**queF (NADPH-dependent 7-cyano-7-deazaguanine reductase) in Proteus mirabilis**

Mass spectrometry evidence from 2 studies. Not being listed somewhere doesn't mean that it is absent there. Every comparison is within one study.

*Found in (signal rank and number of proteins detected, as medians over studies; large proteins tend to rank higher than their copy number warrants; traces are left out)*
• cultured cells [#790 of 1700 (1 study)]
• biofilm (Proteus mirabilis with Enterococcus faecalis) [#2400 of 5000 (1 study)]
• biofilm (Proteus mirabilis with Escherichia coli) [#2500 of 5300 (1 study)]
• biofilm (Proteus mirabilis with Escherichia coli with Enterococcus faecalis) [#2800 of 5700 (1 study)]